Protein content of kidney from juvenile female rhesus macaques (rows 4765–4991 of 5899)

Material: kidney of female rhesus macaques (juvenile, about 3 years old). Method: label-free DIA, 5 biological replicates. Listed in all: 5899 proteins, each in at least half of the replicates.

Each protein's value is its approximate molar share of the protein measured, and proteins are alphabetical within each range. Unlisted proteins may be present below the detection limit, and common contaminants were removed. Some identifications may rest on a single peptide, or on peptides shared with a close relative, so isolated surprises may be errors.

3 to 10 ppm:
A0A1D5Q0Q7 (Argininosuccinate synthase)
A0A1D5Q477
A0A1D5Q4H9
A0A1D5Q5V8
A0A1D5Q612
A0A1D5Q736
A0A1D5QB22
A0A1D5QEP7
A0A1D5QIS1
A0A1D5QJG0
A0A1D5QM43
A0A1D5QN59
A0A1D5QPG3
A0A1D5QPJ3
A0A1D5QPV3
A0A1D5QU75
A0A1D5QY74
A0A1D5R416
A0A1D5RHR8
A0A1D5RJD8
A0A1D5RK61
A0A1D5RK71
AAAS (Aladin)
ACOT12 (Acetyl-coenzyme A thioesterase)
ADAM17 (Disintegrin and metalloproteinase domain-containing protein 17)
ADCK5 (AarF domain containing kinase 5)
ADIC (Complement C1q subcomponent subunit A)
AGO2 (Protein argonaute-2)
AGR3 (Anterior gradient 3, protein disulphide isomerase family member)
ALG6 (Alpha-1,3-glucosyltransferase)
ARHGEF10L (Rho guanine nucleotide exchange factor 10-like protein)
ARHGEF6 (Rac/Cdc42 guanine nucleotide exchange factor 6)
ARPIN (Arpin)
ASMTL (N-acetylserotonin O-methyltransferase-like protein isoform 1)
BUD31 (Protein BUD31 homolog)
C2CD2L (C2CD2 like)
CCDC132 (Coiled-coil domain-containing protein 132 isoform a)
CCDC186 (CTCL tumor antigen L14-2)
CD34 (CD34 molecule)
CD5L (CD5 molecule like)
CDKAL1 (tRNA-t(6)A37 methylthiotransferase)
CGGBP1 (CGG triplet repeat-binding protein 1)
CHST9 (Carbohydrate sulfotransferase)
CLASP1 (Cytoplasmic linker associated protein 1)
CNNM2 (Metal transporter)
CNOT2 (CCR4-NOT transcription complex subunit 2)
CNOT9 (CCR4-NOT transcription complex subunit 9)
COG4 (Conserved oligomeric Golgi complex subunit 4)
CORO2B (Coronin)
CPEB2 (Cytoplasmic polyadenylation element binding protein 2)
CRB2 (Protein crumbs homolog 2)
CTDSPL (protein-serine/threonine phosphatase)
CYP7B1 (25/26-hydroxycholesterol 7alpha-hydroxylase)
DCAF11 (DDB1- and CUL4-associated factor 11)
DEPTOR (DEP domain-containing mTOR-interacting protein)
DIAPH2 (Diaphanous related formin 2)
DNAH6 (Dynein axonemal heavy chain 6)
DNAJB2 (DnaJ heat shock protein family (Hsp40) member B2)
DNAJC9 (DnaJ homolog subfamily C member 9)
DOCK6 (Dedicator of cytokinesis 6)
DOP1B (DOP1 leucine zipper like protein B)
DTX2 (E3 ubiquitin-protein ligase)
DYNC2H1 (Cytoplasmic dynein 2 heavy chain 1)
EGK_01828 (Sushi domain-containing protein)
EGK_02838 (Ig-like domain-containing protein)
EGK_04344 (Acetoacetyl-CoA synthetase)
EGK_05023 (EARP and GARP complex-interacting protein 1)
EGK_05987 (U4/U6.U5 tri-snRNP-associated 110 kDa protein)
EGK_07520 (Tudor domain-containing protein 7)
EGK_10425 (Nucleoside diphosphate-linked moiety X motif 19, mitochondrial)
EGK_11500 (TATA element modulatory factor 1 TATA binding domain-containing protein)
EGK_11687 (Elongator complex protein 6)
EGK_14658 (E3 ubiquitin-protein ligase PPP1R11)
EGK_15245 (Nesprin-1)
EGK_15403 (Golgi-associated PDZ and coiled-coil motif-containing protein)
EGK_15804 (Ankyrin repeat domain-containing protein 17)
EGK_16402 (Zinc finger RNA-binding protein)
EGK_18849 (Rab11 family-interacting protein 2)
EGK_20396 (Uncharacterized protein)
EGK_20445 (non-specific serine/threonine protein kinase)
EIF4G3 (Eukaryotic translation initiation factor 4 gamma 3)
EMB (Embigin)
ERAL1 (GTPase Era, mitochondrial)
F6PSR3
F6RF11
F6SE63
F6TS77
F6UQX2
F6UVI8
F6VPB9
F6WZG6
F6ZNA3
F7AHN7
F7AP85
F7AQ89
F7B194
F7B5X0
F7BYD2
F7CVA5
F7ERK5
F7FGK6
F7HKV9
FAM120B (Constitutive coactivator of peroxisome proliferator-activated receptor gamma)
FAM151B (Family with sequence similarity 151 member B)
FBLN2 (Fibulin-2)
FBXL15 (F-box/LRR-repeat protein 15)
FBXL20 (F-box/LRR-repeat protein 2)
FHL5 (Four and a half LIM domains protein 5)
FKBP10 (peptidylprolyl isomerase)
FNDC3A (Fibronectin type-III domain-containing protein 3A)
G7MLU9
GAB1 (GRB2 associated binding protein 1)
GBF1 (Golgi-specific brefeldin A-resistance guanine nucleotide exchange factor 1)
GMPR (GMP reductase)
GPR89A (G protein-coupled receptor 89A)
GPRASP1 (G protein-coupled receptor associated sorting protein 1)
GRIPAP1 (GRIP1 associated protein 1)
GSKIP (GSK3B interacting protein)
GTF2F1 (Transcription initiation factor IIF subunit alpha)
GTF3C5 (General transcription factor 3C polypeptide 5)
HBS1L (HBS1-like protein)
HEATR5A (HEAT repeat-containing protein 5A)
HSPA14 (Heat shock 70 kDa protein 14)
INTS1 (Integrator complex subunit 1)
INTS13 (Cell cycle regulator Mat89Bb homolog)
ITIH5 (Inter-alpha-trypsin inhibitor heavy chain H5 isoform 1)
ITSN2 (Intersectin 2)
KANK1 (KN motif and ankyrin repeat domains 1)
KCTD1 (BTB domain-containing protein)
KIF2A (Kinesin-like protein)
KLC3 (Kinesin light chain)
KLHDC4 (Kelch domain-containing protein 4 isoform 1)
LOC695267 (Supervillin)
LOC702827 (Gamma-aminobutyric acid receptor-associated protein)
LRRC8A (Volume-regulated anion channel subunit LRRC8A)
LSG1 (Large subunit GTPase 1 homolog)
LTN1 (E3 ubiquitin-protein ligase listerin)
LYRM9 (LYR motif containing 9)
MAGI2 (Membrane-associated guanylate kinase, WW and PDZ domain-containing protein 2)
Mamu-DRB (MHC class II antigen)
MAP3K20 (Mitogen-activated protein kinase kinase kinase 20)
MIDEAS (Mitotic deacetylase associated SANT domain protein)
MIOS (GATOR2 complex protein MIOS)
MMGT1 (Membrane magnesium transporter)
MON1B (Vacuolar fusion protein MON1 homolog)
MORC3 (MORC family CW-type zinc finger 3)
MRPL36 (Ribosomal protein)
MSRB3 (L-methionine (R)-S-oxide reductase)
NAA16 (N-alpha-acetyltransferase 16, NatA auxiliary subunit)
NBAS (Neuroblastoma-amplified sequence)
NBEAL1 (Neurobeachin like 1)
NCDN (Neurochondrin)
NFKB1 (Nuclear factor NF-kappa-B p105 subunit)
NOP16 (Nucleolar protein 16)
NOX4 (NADPH oxidase 4)
NPC1 (NPC intracellular cholesterol transporter 1)
NRIP2 (Nuclear receptor interacting protein 2)
NUP85 (Nuclear pore complex protein Nup85)
OCRL (Inositol polyphosphate 5-phosphatase OCRL)
OGFOD3 (2-oxoglutarate and iron-dependent oxygenase domain-containing protein 3)
OTUD7B (OTU domain-containing protein 7B)
PARD3 (Partitioning defective 3 homolog)
PCM1 (Pericentriolar material 1 protein)
PES1 (Pescadillo homolog)
PEX16 (Peroxisomal membrane protein PEX16)
PHACTR4 (Phosphatase and actin regulator 4)
PHF14 (PHD finger protein 14)
PIGS (Phosphatidylinositol glycan anchor biosynthesis class S)
PIKFYVE (1-phosphatidylinositol 3-phosphate 5-kinase)
PIP4K2A (Phosphatidylinositol 5-phosphate 4-kinase type-2 alpha)
PLCG1 (1-phosphatidylinositol 4,5-bisphosphate phosphodiesterase gamma)
PLRG1 (Pleiotropic regulator 1)
PNMA3 (PNMA family member 3)
POLG2 (DNA polymerase subunit gamma-2)
PPFIA1 (PTPRF interacting protein alpha 1)
PPP2R5A (Serine/threonine-protein phosphatase 2A 56 kDa regulatory subunit)
PPP6R2 (Protein phosphatase 6 regulatory subunit 2)
PRKAA2 (5'-AMP-activated protein kinase catalytic subunit alpha-2)
PRKAR2B (Protein kinase cAMP-dependent type II regulatory subunit beta)
PRKCH (Protein kinase C)
PRMT3 (Protein arginine N-methyltransferase 3)
PRPF39 (Pre-mRNA processing factor 39)
PTGS1 (Prostaglandin G/H synthase 1)
PTRH1 (peptidyl-tRNA hydrolase)
RAD50 (DNA repair protein RAD50)
RBFOX1 (RNA binding protein fox-1 homolog 1)
RCN2 (Reticulocalbin-2)
RNF13 (E3 ubiquitin-protein ligase RNF13)
RNF25 (Ring finger protein 25)
S100A2 (Protein S100)
SCYL2 (SCY1-like protein 2)
SGCE (Epsilon-sarcoglycan)
SH3KBP1 (SH3 domain-containing kinase-binding protein 1)
SLC5A8 (Sodium-coupled monocarboxylate transporter 1)
SMG5 (Nonsense-mediated mRNA decay factor)
SMYD3 (Histone-lysine N-methyltransferase SMYD3)
SOWAHC (Sosondowah ankyrin repeat domain family member C)
SPARC (SPARC)
SPHK2 (sphingosine kinase)
STK38 (non-specific serine/threonine protein kinase)
STX18 (Syntaxin-18)
SYAP1 (Synapse-associated protein 1)
TACC2 (Transforming acidic coiled-coil containing protein 2)
TBC1D5 (TBC1 domain family member 5)
TFIP11 (Tuftelin-interacting protein 11)
THOC1 (THO complex subunit 1)
THOC3 (THO complex subunit 3)
THOC6 (WD repeat-containing protein 58)
TMEM223 (Transmembrane protein 223)
TRAM1 (Translocating chain-associated membrane protein)
TRAPPC8 (Trafficking protein particle complex subunit 8)
TRIP12 (E3 ubiquitin-protein ligase)
TRMT5 (tRNA (guanine(37)-N(1))-methyltransferase)
TSC2 (Tuberin)
TTC7B (Tetratricopeptide repeat protein 7B)
UBE2Z (Ubiquitin-conjugating enzyme E2 Z)
UEVLD (UEV and lactate/malate dehyrogenase domains)
USP19 (Ubiquitin carboxyl-terminal hydrolase 19)
USP2 (Ubiquitin carboxyl-terminal hydrolase)
UTP20 (UTP20 small subunit processome component)
VWF (von Willebrand factor)
WDR12 (Ribosome biogenesis protein WDR12)
WDR48 (WD repeat-containing protein 48)
WDR81 (WD repeat-containing protein 81 isoform 1)
XRN1 (5'-3' exoribonuclease 1)
YTHDF2 (YTH domain-containing family protein)
ZZEF1 (Zinc finger ZZ-type and EF-hand domain containing 1)